**SEC5 (Exocyst complex component SEC5), Saccharomyces cerevisiae [P89102]**

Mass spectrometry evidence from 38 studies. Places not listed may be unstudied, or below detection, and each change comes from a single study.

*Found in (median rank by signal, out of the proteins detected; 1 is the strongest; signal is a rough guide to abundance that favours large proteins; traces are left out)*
• cultured cells — rank 1900 of 3700 (35 studies, middle half 1500 to 2200)

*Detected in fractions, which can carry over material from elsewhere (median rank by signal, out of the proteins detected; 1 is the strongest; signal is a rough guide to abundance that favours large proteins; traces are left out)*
• cultured cells, carbonate-washed membranes — rank 470 of 2900 (1 study)
• cultured cells, crude membranes — rank 590 of 3500 (1 study)
• cultured cells, ER membranes, Rtn1 immunoisolation — rank 500 of 2300 (1 study)
• cultured cells, ER membranes, Elo3 immunoisolation — rank 610 of 2100 (1 study)

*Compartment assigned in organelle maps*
• plasma membrane — yeast cells

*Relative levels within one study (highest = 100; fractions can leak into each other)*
• fractions of cultured cells: ER membranes, Rtn1 immunoisolation 100, carbonate-washed membranes 83, crude membranes 64, whole 31

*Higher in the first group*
• mitochondria isolated from Saccharomyces cerevisiae YPH499 cells; 37 °C vs 23 °C in wild type: 1.6× (n=4)

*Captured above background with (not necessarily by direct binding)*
• anti-HA pull-downs from Saccharomyces cerevisiae cell lysates; HA-PUB1 WT pull-down vs background control pull-down: 3.2× (n=5)

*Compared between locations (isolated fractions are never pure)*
• Saccharomyces cerevisiae cells expressing Elo3 bait grown in SCD complete medium; Elo3-isolated ER membranes vs whole cell lysate: 2.4× higher (n=3)
• Saccharomyces cerevisiae cells expressing Rtn1 bait grown in SCD complete medium; Rtn1-isolated ER membranes vs whole cell lysate: 2.6× higher (n=3)